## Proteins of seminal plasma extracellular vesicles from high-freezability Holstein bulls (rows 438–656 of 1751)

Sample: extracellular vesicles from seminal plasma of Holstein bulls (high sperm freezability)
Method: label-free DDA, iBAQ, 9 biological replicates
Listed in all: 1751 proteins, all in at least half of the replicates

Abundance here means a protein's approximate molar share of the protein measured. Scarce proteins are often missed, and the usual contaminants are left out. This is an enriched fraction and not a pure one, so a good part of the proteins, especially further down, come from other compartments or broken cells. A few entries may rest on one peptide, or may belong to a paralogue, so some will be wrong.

| Rank | Gene | Name | Abundance (ppm) | Seen in |
| --- | --- | --- | --- | --- |
| 438 | DNASE1L1 | Deoxyribonuclease-1-like 1 | 160 | 9/9 |
| 439 | ISYNA1 | Inositol-3-phosphate synthase 1 | 160 | 9/9 |
| 440 | PSMD3 | 26S proteasome non-ATPase regulatory subunit 3 | 160 | 9/9 |
| 441 | SPAM1 | Hyaluronidase | 160 | 9/9 |
| 442 | TACSTD2 | Tumor-associated calcium signal transducer 2 | 160 | 9/9 |
| 443 | QDPR | Dihydropteridine reductase | 160 | 9/9 |
| 444 | YKT6 | Synaptobrevin homolog YKT6 | 150 | 9/9 |
| 445 | YWHAB | 14-3-3 protein beta/alpha | 150 | 9/9 |
| 446 | CD151 | CD151 antigen | 150 | 9/9 |
| 447 | PSMB3 | Proteasome subunit beta type-3 | 150 | 9/9 |
| 448 | CREG1 | Cellular repressor of E1A stimulateds 1 | 150 | 9/9 |
| 449 | UBA6 | Ubiquitin-like modifier-activating enzyme 6 | 150 | 9/9 |
| 450 | CAB39 | Calcium-binding protein 39 | 150 | 9/9 |
| 451 | UBE2D3 | Ubiquitin-conjugating enzyme E2 D3 | 150 | 7/9 |
| 452 | GNA13 | G protein subunit alpha 13 | 150 | 9/9 |
| 453 | ARL8B | ADP-ribosylation factor-like protein 8B | 150 | 9/9 |
| 454 | BAG6 | Large proline-rich protein BAG6 | 150 | 9/9 |
| 455 | CUTA | Protein CutA | 150 | 9/9 |
| 456 | SLC7A4 | Solute carrier family 7 member 4 | 150 | 9/9 |
| 457 | P2RX2 | P2X purinoceptor | 150 | 9/9 |
| 458 | ITGA1 | Integrin alpha-1 | 150 | 9/9 |
| 459 | PRDX2 | Peroxiredoxin-2 | 140 | 9/9 |
| 460 | EPS8 | Epidermal growth factor receptor kinase substrate 8 | 140 | 9/9 |
| 461 | HAGH | Hydroxyacylglutathione hydrolase, mitochondrial | 140 | 9/9 |
| 462 | CD80 | T-lymphocyte activation antigen CD80 | 140 | 9/9 |
| 463 | CLDN23 | Claudin 23 | 140 | 9/9 |
| 464 | RAP1B | Ras-related protein Rap-1b | 140 | 9/9 |
| 465 | ATP6V1E2 | V-type proton ATPase subunit E 2 | 140 | 9/9 |
| 466 | ATP2B4 | Plasma membrane calcium-transporting ATPase 4 | 140 | 9/9 |
| 467 | PSMC6 | 26S proteasome regulatory subunit 10B | 140 | 9/9 |
| 468 | PSMC5 | 26S proteasome regulatory subunit 8 | 140 | 9/9 |
| 469 | SCAMP1 | Secretory carrier-associated membrane protein | 140 | 9/9 |
| 470 | LAPTM4A | Lysosomal-associated transmembrane protein 4A | 140 | 9/9 |
| 471 | NME2 | Nucleoside diphosphate kinase B | 130 | 9/9 |
| 472 | LDHB | L-lactate dehydrogenase B chain | 130 | 9/9 |
| 473 | DPP7 | Dipeptidyl peptidase 2 | 130 | 9/9 |
| 474 | PALS1 | Protein PALS1 | 130 | 9/9 |
| 475 | SNX33 | Sorting nexin | 130 | 9/9 |
| 476 | ZDHHC20 | Palmitoyltransferase ZDHHC20 | 130 | 9/9 |
| 477 | PRDX4 | Peroxiredoxin-4 | 130 | 9/9 |
| 478 | PGAM1 | Phosphoglycerate mutase 1 | 130 | 9/9 |
| 479 | ALDH9A1 | 4-trimethylaminobutyraldehyde dehydrogenase | 130 | 9/9 |
| 480 | UBTD2 | Ubiquitin domain-containing protein 2 | 130 | 9/9 |
| 481 | KLHL10 | Kelch-like protein 10 | 130 | 9/9 |
| 482 | LOC518224 | Membrane cofactor protein | 130 | 9/9 |
| 483 | TM4SF1 | Transmembrane 4 L six family member 1 | 130 | 9/9 |
| 484 | NYD-SP21 | MS4A13 protein | 130 | 9/9 |
| 485 | DIP2B | Disco interacting B | 130 | 9/9 |
| 486 | CHMP6 | Chromatin modifying protein 6 | 130 | 9/9 |
| 487 | MARCHF10 | RING-type E3 ubiquitin transferase | 130 | 9/9 |
| 488 | PSMA6 | Proteasome subunit alpha type-6 | 130 | 9/9 |
| 489 | TSPAN16 | Tetraspanin 16 | 130 | 9/9 |
| 490 | HEBP1 | Heme-binding protein 1 | 120 | 9/9 |
| 491 | ADAM10 | Disintegrin and metalloproteinase domain-containing protein 10 | 120 | 9/9 |
| 492 | PSMB2 | Proteasome subunit beta type-2 | 120 | 9/9 |
| 493 | TXNRD1 | Thioredoxin reductase 1, cytoplasmic | 120 | 9/9 |
| 494 | RAB25 | Ras-related protein Rab-25 | 120 | 9/9 |
| 495 | PSMD7 | 26S proteasome non-ATPase regulatory subunit 7 | 120 | 9/9 |
| 496 | F11R | Junctional adhesion molecule A | 120 | 9/9 |
| 497 | WFDC2 | WAP four-disulfide core domain protein 2 | 120 | 9/9 |
| 498 | PSMB4 | Proteasome subunit beta type-4 | 120 | 9/9 |
| 499 | RAB10 | small monomeric GTPase | 120 | 9/9 |
| 500 | GK5 | Glycerol kinase 5 | 120 | 9/9 |
| 501 | CLIC4 | Chloride intracellular channel protein 4 | 120 | 9/9 |
| 502 | WWP2 | E3 ubiquitin-protein ligase | 120 | 9/9 |
| 503 | RHCG | Ammonium transporter Rh type C | 120 | 9/9 |
| 504 | LRP2 | Low-density lipoprotein receptor-related protein 2 | 120 | 9/9 |
| 505 | NPNT | Nephronectin | 120 | 9/9 |
| 506 | ALCAM | CD166 antigen | 120 | 9/9 |
| 507 | ACP3 | Prostatic acid phosphatase | 120 | 9/9 |
| 508 | ANXA5 | Annexin A5 | 120 | 9/9 |
| 509 | PRNP | Major prion protein | 120 | 8/9 |
| 510 | PDIA3 | Protein disulfide-isomerase A3 | 120 | 9/9 |
| 511 | CHMP2B | Charged multivesicular body protein 2b | 120 | 9/9 |
| 512 | CRISP3 | Cysteine-rich secretory protein 2 | 120 | 8/9 |
| 513 | CLMN | Calmin | 110 | 9/9 |
| 514 | HSPA6 | Heat shock 70 kDa protein 6 | 110 | 9/9 |
| 515 | LAMP2 | Lysosome-associated membrane glycoprotein 2 | 110 | 9/9 |
| 516 | PSMC4 | 26S proteasome regulatory subunit 6B | 110 | 9/9 |
| 517 | LGMN | Legumain | 110 | 9/9 |
| 518 | CMTM6 | CKLF-like MARVEL transmembrane domain containing 6 | 110 | 9/9 |
| 519 | ST3GAL1 | CMP-N-acetylneuraminate-beta-galactosamide-alpha-2,3-sialyltransferase 1 | 110 | 9/9 |
| 520 | FAM3D | FAM3 metabolism regulating signaling molecule D | 110 | 9/9 |
| 521 | LOC112442047 | Disintegrin and metalloproteinase domain-containing protein 1a-like | 110 | 9/9 |
| 522 | CDH1 | Cadherin-1 | 110 | 9/9 |
| 523 | LOC407148 | NAD(P)(+)--arginine ADP-ribosyltransferase | 110 | 9/9 |
| 524 | PSMA4 | Proteasome subunit alpha type-4 | 110 | 9/9 |
| 525 | PDCD10 | Programmed cell death protein 10 | 110 | 9/9 |
| 526 | AHCY | Adenosylhomocysteinase | 110 | 9/9 |
| 527 | PSENEN | Gamma-secretase subunit PEN-2 | 110 | 7/9 |
| 528 | MATN4 | Matrilin-4 | 110 | 9/9 |
| 529 | ATP6V1H | V-type proton ATPase subunit H | 110 | 9/9 |
| 530 | PDCD6 | Programmed cell death protein 6 | 110 | 9/9 |
| 531 | ANG2 | Angiogenin-2 | 110 | 9/9 |
| 532 | PCDHGA2 | PCDHGA2 protein | 100 | 9/9 |
| 533 | CLDN7 | Claudin-7 | 100 | 9/9 |
| 534 | PRSS45 | Serine protease 45 | 100 | 9/9 |
| 535 | RAB11FIP1 | Rab11 family-interacting protein 1 | 100 | 9/9 |
| 536 | A0A3Q1M4H9 | BPTI/Kunitz inhibitor domain-containing protein | 100 | 9/9 |
| 537 | F1MWI1 | Clusterin | 100 | 9/9 |
| 538 | SCARB1 | Scavenger receptor class B member 1 | 100 | 9/9 |
| 539 | CAPNS1 | Calpain small subunit 1 | 100 | 9/9 |
| 540 | LHFPL2 | LHFPL tetraspan subfamily member 2 protein | 100 | 8/9 |
| 541 | A0A3Q1M914 | Beta-defensin 1 | 100 | 7/9 |
| 542 | UBE2N | Ubiquitin-conjugating enzyme E2 N | 100 | 9/9 |
| 543 | PLD3 | 5'-3' exonuclease PLD3 | 100 | 9/9 |
| 544 | PSMD14 | 26S proteasome non-ATPase regulatory subunit 14 | 100 | 9/9 |
| 545 | CRB3 | Crumbs cell polarity complex component 3 | 99 | 7/9 |
| 546 | APP | Amyloid-beta A4 protein | 99 | 9/9 |
| 547 | GAPDHS | Glyceraldehyde-3-phosphate dehydrogenase, testis-specific | 99 | 9/9 |
| 548 | VPS25 | Vacuolar protein-sorting-associated protein 25 | 98 | 9/9 |
| 549 | PSMD6 | 26S proteasome non-ATPase regulatory subunit 6 | 98 | 9/9 |
| 550 | IL4I1 | L-amino-acid oxidase | 98 | 9/9 |
| 551 | ANKFY1 | Rabankyrin-5 | 97 | 9/9 |
| 552 | ADAM18 | ADAM metallopeptidase domain 18 | 97 | 6/9 |
| 553 | ACR | Acrosin | 96 | 9/9 |
| 554 | WASL | Actin nucleation-promoting factor WASL | 96 | 9/9 |
| 555 | FUCA1 | Tissue alpha-L-fucosidase | 96 | 9/9 |
| 556 | PLP2 | Proteolipid protein 2 | 95 | 9/9 |
| 557 | CLDN4 | Claudin-4 | 95 | 8/9 |
| 558 | MFSD6 | Major facilitator superfamily domain containing 6 | 95 | 9/9 |
| 559 | NIBAN2 | Protein Niban 2 | 95 | 9/9 |
| 560 | PRPSAP1 | Phosphoribosyl pyrophosphate synthase-associated protein 1 | 94 | 9/9 |
| 561 | IL6ST | Interleukin 6 cytokine family signal transducer | 94 | 9/9 |
| 562 | PPP2R1A | Serine/threonine-protein phosphatase 2A 65 kDa regulatory subunit A alpha isoform | 94 | 9/9 |
| 563 | GIPC1 | GIPC PDZ domain containing family member 1 | 93 | 9/9 |
| 564 | PSMD1 | 26S proteasome non-ATPase regulatory subunit 1 | 93 | 9/9 |
| 565 | NME8 | NME/NM23 family member 8 | 93 | 9/9 |
| 566 | GPD1 | Glycerol-3-phosphate dehydrogenase [NAD(+)], cytoplasmic | 91 | 9/9 |
| 567 | PSMA3 | Proteasome subunit alpha type-3 | 91 | 9/9 |
| 568 | ESD | S-formylglutathione hydrolase | 90 | 9/9 |
| 569 | LGALS3 | Galectin | 89 | 9/9 |
| 570 | LOC107131247 | Multidrug resistance-associated protein 4 | 89 | 9/9 |
| 571 | IGSF5 | Immunoglobulin superfamily member 5 | 88 | 9/9 |
| 572 | PLLP | Plasmolipin | 88 | 9/9 |
| 573 | Q3SZY8 | Small membrane A-kinase anchor protein | 87 | 8/9 |
| 574 | YWHAQ | 14-3-3 protein theta | 87 | 9/9 |
| 575 | ABHD17A | Alpha/beta hydrolase domain-containing protein 17A | 86 | 9/9 |
| 576 | JCHAIN | Immunoglobulin J chain | 85 | 9/9 |
| 577 | WARS1 | Tryptophan--tRNA ligase, cytoplasmic | 85 | 9/9 |
| 578 | NUTF2 | Nuclear transport factor 2 | 84 | 8/9 |
| 579 | VMO1 | Vitelline membrane outer layer protein 1 homolog | 84 | 8/9 |
| 580 | BLVRB | Flavin reductase (NADPH) | 84 | 9/9 |
| 581 | ATP13A4 | Cation-transporting ATPase | 84 | 9/9 |
| 582 | STK24 | Serine/threonine-protein kinase 24 | 83 | 9/9 |
| 583 | GLB1L3 | Beta-galactosidase | 82 | 9/9 |
| 584 | CA2 | Carbonic anhydrase 2 | 81 | 9/9 |
| 585 | RNF186 | E3 ubiquitin-protein ligase RNF186 | 81 | 9/9 |
| 586 | SLC26A4 | Solute carrier family 26 member 4 | 81 | 9/9 |
| 587 | ENPP5 | Ectonucleotide pyrophosphatase/phosphodiesterase family member 5 | 80 | 9/9 |
| 588 | YWHAG | 14-3-3 protein gamma | 80 | 9/9 |
| 589 | PPP1CC | Serine/threonine-protein phosphatase PP1-gamma catalytic subunit | 80 | 9/9 |
| 590 | IQGAP1 | Ras GTPase-activating-like protein IQGAP1 | 80 | 9/9 |
| 591 | STYK1 | Tyrosine-protein kinase STYK1 | 80 | 9/9 |
| 592 | RASA4B | Ras GTPase-activating protein 4B | 80 | 9/9 |
| 593 | MVB12A | Multivesicular body subunit 12A | 80 | 9/9 |
| 594 | LOC112442293 | MARVEL domain-containing protein | 79 | 9/9 |
| 595 | PTPN6 | Tyrosine-protein phosphatase non-receptor type | 79 | 9/9 |
| 596 | VPS37C | VPS37C subunit of ESCRT-I | 78 | 9/9 |
| 597 | BHMT | Betaine--homocysteine S-methyltransferase 1 | 78 | 9/9 |
| 598 | PSMD12 | 26S proteasome non-ATPase regulatory subunit 12 | 78 | 9/9 |
| 599 | GABARAP/GABARAPL1 | Gamma-aminobutyric acid receptor-associated protein | 78 | 8/9 |
| 600 | EEF2 | Elongation factor 2 | 78 | 9/9 |
| 601 | LOC526524 | peptidylprolyl isomerase | 78 | 9/9 |
| 602 | CRYZ | Zeta-crystallin | 77 | 9/9 |
| 603 | DCTN2 | Dynactin subunit 2 | 77 | 9/9 |
| 604 | ADGRG2 | Adhesion G-protein coupled receptor G2 | 76 | 9/9 |
| 605 | RAB39A | RAB39A, member RAS onco family | 76 | 9/9 |
| 606 | RRAS2 | RAS related 2 | 76 | 9/9 |
| 607 | DSTN | Destrin | 75 | 9/9 |
| 608 | ENTPD3 | apyrase | 75 | 9/9 |
| 609 | ACACB | Acetyl-CoA carboxylase 1 | 75 | 9/9 |
| 610 | HDHD2 | Haloacid dehalogenase-like hydrolase domain-containing protein 2 | 74 | 9/9 |
| 611 | PCDH7 | Protocadherin 7 | 73 | 9/9 |
| 612 | IMPA1 | Inositol monophosphatase 1 | 73 | 9/9 |
| 613 | SERPINB6 | Serpin B6 | 73 | 9/9 |
| 614 | PIGR | Polymeric immunoglobulin receptor | 72 | 9/9 |
| 615 | PPP1R7 | Protein phosphatase 1 regulatory subunit 7 | 72 | 9/9 |
| 616 | CALR | Calreticulin | 71 | 9/9 |
| 617 | LDHA | L-lactate dehydrogenase A chain | 71 | 9/9 |
| 618 | CAPZA2 | F-actin-capping protein subunit alpha-2 | 71 | 9/9 |
| 619 | RAB18 | Ras-related protein Rab-18 | 71 | 9/9 |
| 620 | FAM234A | Protein FAM234A | 71 | 9/9 |
| 621 | NAGPA | N-acetylglucosamine-1-phosphodiester alpha-N-acetylglucosaminidase | 70 | 9/9 |
| 622 | HSPB1 | Heat shock protein beta-1 | 70 | 9/9 |
| 623 | MON2 | Protein MON2 homolog | 69 | 9/9 |
| 624 | STUB1 | E3 ubiquitin-protein ligase CHIP | 69 | 9/9 |
| 625 | PSMD13 | 26S proteasome non-ATPase regulatory subunit 13 | 69 | 9/9 |
| 626 | CD2AP | CD2-associated protein | 69 | 9/9 |
| 627 | LANCL1 | Glutathione S-transferase LANCL1 | 68 | 9/9 |
| 628 | PHGDH | D-3-phosphoglycerate dehydrogenase | 68 | 9/9 |
| 629 | KCNK1 | Potassium channel subfamily K member 1 | 68 | 9/9 |
| 630 | ALDH1A2 | Aldehyde dehydrogenase 1 family member A2 | 67 | 9/9 |
| 631 | ITGB1 | Integrin beta-1 | 67 | 9/9 |
| 632 | HPRT1 | Hypoxanthine-guanine phosphoribosyltransferase | 67 | 9/9 |
| 633 | RNASE1 | Ribonuclease pancreatic | 67 | 6/9 |
| 634 | RAB22A | RAB22A, member RAS onco family | 67 | 9/9 |
| 635 | PGD | 6-phosphogluconate dehydrogenase, decarboxylating | 66 | 9/9 |
| 636 | RAB6A | RAB6A, member RAS onco family | 66 | 9/9 |
| 637 | JAM3 | Junctional adhesion molecule C | 66 | 9/9 |
| 638 | VTA1 | Vacuolar protein sorting-associated protein VTA1 homolog | 66 | 9/9 |
| 639 | UBE2L3 | Ubiquitin-conjugating enzyme E2 L3 | 66 | 7/9 |
| 640 | ENPP4 | Bis(5'-adenosyl)-triphosphatase ENPP4 | 66 | 9/9 |
| 641 | RAP2B | Ras-related protein Rap-2 | 65 | 9/9 |
| 642 | SLIT3 | Slit guidance ligand 3 | 65 | 9/9 |
| 643 | HEXA | Beta-hexosaminidase subunit alpha | 65 | 9/9 |
| 644 | FBLN5 | Fibulin-5 | 65 | 8/9 |
| 645 | TGFBR3 | Transforming growth factor beta receptor type 3 | 64 | 9/9 |
| 646 | DNAJA1 | DnaJ homolog subfamily A member 1 | 62 | 9/9 |
| 647 | ATP6AP2 | Renin receptor | 62 | 9/9 |
| 648 | GALM | Galactose mutarotase | 62 | 9/9 |
| 649 | AOX1 | Aldehyde oxidase 1 | 62 | 9/9 |
| 650 | NANS | N-acetylneuraminate-9-phosphate synthase | 61 | 9/9 |
| 651 | GNAO1 | Guanine nucleotide-binding protein G(o) subunit alpha | 61 | 9/9 |
| 652 | ATP6V0A1 | V-type proton ATPase 116 kDa subunit a 1 | 61 | 9/9 |
| 653 | RHOC | Rho-related GTP-binding protein RhoC | 60 | 9/9 |
| 654 | RAB4A | Ras-related protein Rab-4A | 60 | 9/9 |
| 655 | PCBP1 | Poly(rC)-binding protein 1 | 60 | 9/9 |
| 656 | GPR50 | Melatonin-related receptor | 60 | 9/9 |